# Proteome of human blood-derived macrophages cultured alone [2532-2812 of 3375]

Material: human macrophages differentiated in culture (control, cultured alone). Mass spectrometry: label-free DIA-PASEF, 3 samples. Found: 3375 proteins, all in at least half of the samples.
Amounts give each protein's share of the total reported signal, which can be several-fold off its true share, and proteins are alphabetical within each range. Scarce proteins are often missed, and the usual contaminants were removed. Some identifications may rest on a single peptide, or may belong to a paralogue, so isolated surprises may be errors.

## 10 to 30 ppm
symbol	protein
AARSD1	Alanyl-tRNA editing protein Aarsd1
ABAT	4-aminobutyrate aminotransferase, mitochondrial
ABCA1	Phospholipid-transporting ATPase ABCA1
ACADSB	Short/branched chain specific acyl-CoA dehydrogenase, mitochondrial
ACAP2	Arf-GAP with coiled-coil, ANK repeat and PH domain-containing protein 2
AGPAT3	1-acyl-sn-glycerol-3-phosphate acyltransferase gamma
AGPAT4	1-acyl-sn-glycerol-3-phosphate acyltransferase delta
ALG1	Chitobiosyldiphosphodolichol beta-mannosyltransferase
ALOX5	Polyunsaturated fatty acid 5-lipoxygenase
ANTXR2	Anthrax toxin receptor 2
APIP	Methylthioribulose-1-phosphate dehydratase
ARFGAP2	ADP-ribosylation factor GTPase-activating protein 2
ARHGEF7	Rho guanine nucleotide exchange factor 7
ARMC10	Armadillo repeat-containing protein 10
ARPC5L	Actin-related protein 2/3 complex subunit 5-like protein
ATP6AP2	Renin receptor
ATXN10	Ataxin-10
ATXN3	Ataxin-3
AUH	Methylglutaconyl-CoA hydratase, mitochondrial
AUP1	Lipid droplet-regulating VLDL assembly factor AUP1
BICD2	Protein bicaudal D homolog 2
BZW1	eIF5-mimic protein 2
CAMK1	Calcium/calmodulin-dependent protein kinase type 1
CAPRIN1	Caprin-1
CASK	Peripheral plasma membrane protein CASK
CASP6	Caspase-6
CASP8	Caspase-8
CCDC148	Coiled-coil domain-containing protein 148
CCNYL1	Cyclin-Y-like protein 1
CCR1	C-C chemokine receptor type 1
CD46	Membrane cofactor protein
CD5	T-cell surface glycoprotein CD5
CD58	Lymphocyte function-associated antigen 3
CDC42BPB	Serine/threonine-protein kinase MRCK beta
CDK6	Cyclin-dependent kinase 6
CERS6	Ceramide synthase 6
CKB	Creatine kinase B-type
CKMT1A	Creatine kinase U-type, mitochondrial
CLPP	ATP-dependent Clp protease proteolytic subunit, mitochondrial
CLYBL	Citramalyl-CoA lyase, mitochondrial
CMKLR1	Chemerin-like receptor 1
CNOT3	CCR4-NOT transcription complex subunit 3
CNPY4	Protein canopy homolog 4
COG4	Conserved oligomeric Golgi complex subunit 4
COL6A3	Collagen alpha-3(VI) chain
COMMD9	COMM domain-containing protein 9
COMTD1	Catechol O-methyltransferase domain-containing protein 1
COPS4	COP9 signalosome complex subunit 4
COQ8A	Atypical kinase COQ8A, mitochondrial
COX6B1	Cytochrome c oxidase subunit 6B1
CPD	Carboxypeptidase D
CSTF1	Cleavage stimulation factor subunit 1
CSTF2T	Cleavage stimulation factor subunit 2 tau variant
CTDSP1	Carboxy-terminal domain RNA polymerase II polypeptide A small phosphatase 1
CTR9	RNA polymerase-associated protein CTR9 homolog
CTSH	Pro-cathepsin H
CYP1B1	Cytochrome P450 1B1
DAPK1	Death-associated protein kinase 1
DCPS	m7GpppX diphosphatase
DFFA	DNA fragmentation factor subunit alpha
DHRS4	Dehydrogenase/reductase SDR family member 4
DHX29	ATP-dependent RNA helicase DHX29
DHX36	ATP-dependent DNA/RNA helicase DHX36
DIMT1	Dimethyladenosine transferase
DNAJC10	DnaJ homolog subfamily C member 10
DNAJC30	DnaJ homolog subfamily C member 30, mitochondrial
DTYMK	Thymidylate kinase
DUSP3	Dual specificity protein phosphatase 3
EFL1	Elongation factor-like GTPase 1
EIF2AK2	Interferon-induced, double-stranded RNA-activated protein kinase
EIF2AK4	eIF-2-alpha kinase GCN2
EIF2B2	Translation initiation factor eIF2B subunit beta
EIF3G	Eukaryotic translation initiation factor 3 subunit G
EMC3	ER membrane protein complex subunit 3
EMC9	ER membrane protein complex subunit 9
ENDOG	Endonuclease G, mitochondrial
EPB41L2	Band 4.1-like protein 2
EPPK1	Epiplakin
ERGIC3	Endoplasmic reticulum-Golgi intermediate compartment protein 3
EXOSC6	Exosome complex component MTR3
EXOSC7	Exosome complex component RRP42
F8A1	40-kDa huntingtin-associated protein
FAM91A1	Protein FAM91A1
FASTKD2	FAST kinase domain-containing protein 2, mitochondrial
FBXL8	F-box/LRR-repeat protein 8
FGD3	FYVE, RhoGEF and PH domain-containing protein 3
FGL2	Fibroleukin
FHOD1	FH1/FH2 domain-containing protein 1
FLAD1	FAD synthase
FOXRED1	FAD-dependent oxidoreductase domain-containing protein 1
FPGT	Fucose-1-phosphate guanylyltransferase
FRYL	Protein furry homolog-like
FUS	RNA-binding protein FUS
GALNS	N-acetylgalactosamine-6-sulfatase
GAR1	H/ACA ribonucleoprotein complex subunit 1
GATD1	Glutamine amidotransferase-like class 1 domain-containing protein 1
GET4	Golgi to ER traffic protein 4 homolog
GGH	Gamma-glutamyl hydrolase
GNL1	Guanine nucleotide-binding protein-like 1
GNPTG	N-acetylglucosamine-1-phosphotransferase subunit gamma
GOLGA2	Golgin subfamily A member 2
GOLGA5	Golgin subfamily A member 5
GOLIM4	Golgi integral membrane protein 4
GPHN	Gephyrin
GPS1	COP9 signalosome complex subunit 1
GRIPAP1	GRIP1-associated protein 1
GSDMD	Gasdermin-D
GSTM4	Glutathione S-transferase Mu 4
GTF2B	Transcription initiation factor IIB
GTPBP1	GTP-binding protein 1
GZMA	Granzyme A
HARS2	Histidine--tRNA ligase, mitochondrial
HEATR3	HEAT repeat-containing protein 3
HIDE1	Protein HIDE1
HLA-DOA	HLA class II histocompatibility antigen, DO alpha chain
HNRNPLL	Heterogeneous nuclear ribonucleoprotein L-like
HPS6	BLOC-2 complex member HPS6
IKZF1	DNA-binding protein Ikaros
INPP4A	Inositol polyphosphate-4-phosphatase type I A
INPP5K	Inositol polyphosphate 5-phosphatase K
IRF5	Interferon regulatory factor 5
ISOC1	Isochorismatase domain-containing protein 1
ITCH	E3 ubiquitin-protein ligase Itchy homolog
KDM1A	Lysine-specific histone demethylase 1A
KDM3B	Lysine-specific demethylase 3B
KDSR	3-ketodihydrosphingosine reductase
KPNA3	Importin subunit alpha-4
LPP	Lipoma-preferred partner
MAGED2/MAGED1	Melanoma-associated antigen D2
MANBA	Beta-mannosidase
MAPK3	Mitogen-activated protein kinase 3
MARS2	Methionine--tRNA ligase, mitochondrial
MCCC1	Methylcrotonoyl-CoA carboxylase subunit alpha, mitochondrial
MCMBP	Mini-chromosome maintenance complex-binding protein
MFSD5	Molybdate-anion transporter
MGLL	Monoglyceride lipase
MLKL	Mixed lineage kinase domain-like protein
MMAA	Methylmalonic aciduria type A protein, mitochondrial
MON2	Protein MON2 homolog
MPC2	Mitochondrial pyruvate carrier 2
MRM1	rRNA methyltransferase 1, mitochondrial
MRPL13	Large ribosomal subunit protein uL13m
MSH6	DNA mismatch repair protein Msh6
MTFP1	Mitochondrial fission process protein 1
MTMR6	Phosphatidylinositol-3,5-bisphosphate 3-phosphatase MTMR6
MTOR	Serine/threonine-protein kinase mTOR
MTREX	Exosome RNA helicase MTR4
MUCL1	Mucin-like protein 1
MYO1D	Unconventional myosin-Id
NBEAL2	Neurobeachin-like protein 2
NCKIPSD	NCK-interacting protein with SH3 domain
NDUFA3	NADH dehydrogenase [ubiquinone] 1 alpha subcomplex subunit 3
NLRX1	NLR family member X1
NMES1	Normal mucosa of esophagus-specific gene 1 protein
NMT1	Glycylpeptide N-tetradecanoyltransferase 1
NOB1	RNA-binding protein NOB1
NRBP1	Nuclear receptor-binding protein
NUBP1	Cytosolic Fe-S cluster assembly factor NUBP1
NUDT5	ADP-sugar pyrophosphatase
OSBP	Oxysterol-binding protein 1
OXA1L	Mitochondrial inner membrane protein OXA1L
PARN	Poly(A)-specific ribonuclease PARN
PDLIM7	PDZ and LIM domain protein 7
PDP1	[Pyruvate dehydrogenase [acetyl-transferring]]-phosphatase 1, mitochondrial
PELP1	Proline-, glutamic acid- and leucine-rich protein 1
PEX14	Peroxisomal membrane protein PEX14
PEX3	Peroxisomal biogenesis factor 3
PHKA2	Phosphorylase b kinase regulatory subunit alpha, liver isoform
PIGK	GPI-anchor transamidase
PILRA	Paired immunoglobulin-like type 2 receptor alpha
PIP4P2	Type 2 phosphatidylinositol 4,5-bisphosphate 4-phosphatase
PITHD1	PITH domain-containing protein 1
PITPNA	Phosphatidylinositol transfer protein alpha isoform
PLAUR	Urokinase plasminogen activator surface receptor
PLCB2	1-phosphatidylinositol 4,5-bisphosphate phosphodiesterase beta-2
PLCG1	1-phosphatidylinositol 4,5-bisphosphate phosphodiesterase gamma-1
POGLUT3	Protein O-glucosyltransferase 3
PPP2R2A	Serine/threonine-protein phosphatase 2A 55 kDa regulatory subunit B alpha isoform
PPP2R5E	Serine/threonine-protein phosphatase 2A 56 kDa regulatory subunit epsilon isoform
PPP4C	Serine/threonine-protein phosphatase 4 catalytic subunit
PPP6R2	Serine/threonine-protein phosphatase 6 regulatory subunit 2
PRF1	Perforin-1
PRKCH	Protein kinase C eta type
PRP4K	Serine/threonine-protein kinase PRP4 homolog
PSME4	Proteasome activator complex subunit 4
PTDSS1	Phosphatidylserine synthase 1
PTER	N-acetyltaurine hydrolase
PTP4A1	Protein tyrosine phosphatase type IVA 1
PTPRA	Receptor-type tyrosine-protein phosphatase alpha
Q6ZSR9	Uncharacterized protein FLJ45252
QPCTL	Glutaminyl-peptide cyclotransferase-like protein
RAB11FIP1	Rab11 family-interacting protein 1
RAB12	Ras-related protein Rab-12
RABEP2	Rab GTPase-binding effector protein 2
RAE1	mRNA export factor RAE1
RALGAPA2	Ral GTPase-activating protein subunit alpha-2
RAPGEF1	Rap guanine nucleotide exchange factor 1
RBM5	RNA-binding protein 5
RDH11	Retinol dehydrogenase 11
RETSAT	All-trans-retinol 13,14-reductase
RFC4	Replication factor C subunit 4
RIOX1	Ribosomal oxygenase 1
RP2	Protein XRP2
RPA1	Replication protein A 70 kDa DNA-binding subunit
RPL23	Large ribosomal subunit protein uL14
RPS12	Small ribosomal subunit protein eS12
RPS6KA1	Ribosomal protein S6 kinase alpha-1
RRM1	Ribonucleoside-diphosphate reductase large subunit
RRP12	RRP12-like protein
RSL1D1	Ribosomal L1 domain-containing protein 1
SAFB2	Scaffold attachment factor B2
SART1	U4/U6.U5 tri-snRNP-associated protein 1
SCO2	Protein SCO2 homolog, mitochondrial
SETD3	Actin-histidine N-methyltransferase
SGTB	Small glutamine-rich tetratricopeptide repeat-containing protein beta
SIAE	Sialate O-acetylesterase
SIGLEC7	Sialic acid-binding Ig-like lectin 7
SIGLEC9	Sialic acid-binding Ig-like lectin 9
SKAP2	Src kinase-associated phosphoprotein 2
SLC12A9	Solute carrier family 12 member 9
SLC25A10	Mitochondrial dicarboxylate carrier
SLC31A1	High affinity copper uptake protein 1
SLC37A2	Glucose-6-phosphate exchanger SLC37A2
SMC4	Structural maintenance of chromosomes protein 4
SMU1	WD40 repeat-containing protein SMU1
SNAP23	Synaptosomal-associated protein 23
SNRPA1	U2 small nuclear ribonucleoprotein A'
SNTB2	Beta-2-syntrophin
SORT1	Sortilin
SPARC	SPARC
SPG7	Mitochondrial inner membrane m-AAA protease component paraplegin
SPN	Leukosialin
SPTLC2	Serine palmitoyltransferase 2
SRGAP2	SLIT-ROBO Rho GTPase-activating protein 2
SRP54	Signal recognition particle subunit SRP54
SSBP1	Single-stranded DNA-binding protein, mitochondrial
STX18	Syntaxin-18
STX6	Syntaxin-6
SYNE3	Nesprin-3
SYNGR1	Synaptogyrin-1
TASOR	Protein TASOR
TBC1D13	TBC1 domain family member 13
TBC1D2B	TBC1 domain family member 2B
TBK1	Serine/threonine-protein kinase TBK1
TES	Testin
TFB1M	Dimethyladenosine transferase 1, mitochondrial
TFCP2	Alpha-globin transcription factor CP2
TFEB	Transcription factor EB
TIMM50	Mitochondrial import inner membrane translocase subunit TIM50
TINAGL1	Tubulointerstitial nephritis antigen-like
TMEM165	Putative divalent cation/proton antiporter TMEM165
TMEM30A	Cell cycle control protein 50A
TMEM68	DGAT1/2-independent enzyme synthesizing storage lipids
TMLHE	Trimethyllysine dioxygenase, mitochondrial
TMOD3	Tropomodulin-3
TOMM70	Mitochondrial import receptor subunit TOM70
TRAM1	Translocating chain-associated membrane protein 1
TRAPPC8	Trafficking protein particle complex subunit 8
TRAPPC9	Trafficking protein particle complex subunit 9
TRIM56	E3 ubiquitin-protein ligase TRIM56
TSPAN14	Tetraspanin-14
TSR1	Pre-rRNA-processing protein TSR1 homolog
TUBAL3	Tubulin alpha chain-like 3
TUBGCP3	Gamma-tubulin complex component 3
TVP23C/TVP23B	Golgi apparatus membrane protein TVP23 homolog C
UBL4A	Ubiquitin-like protein 4A
UBQLN1	Ubiquilin-1
UEVLD	Ubiquitin-conjugating enzyme E2 variant 3
UFC1	Ubiquitin-fold modifier-conjugating enzyme 1
UNC119B/UNC119	Protein unc-119 homolog B
USP11	Ubiquitin carboxyl-terminal hydrolase 11
USP12/USP46	Ubiquitin carboxyl-terminal hydrolase 12
USP47	Ubiquitin carboxyl-terminal hydrolase 47
UXT	Protein UXT
VPS53	Vacuolar protein sorting-associated protein 53 homolog
VPS8	Vacuolar protein sorting-associated protein 8 homolog
WASHC4	WASH complex subunit 4
WDR37	WD repeat-containing protein 37
WDR44	WD repeat-containing protein 44
YIF1A	Protein YIF1A
YIPF3	Protein YIPF3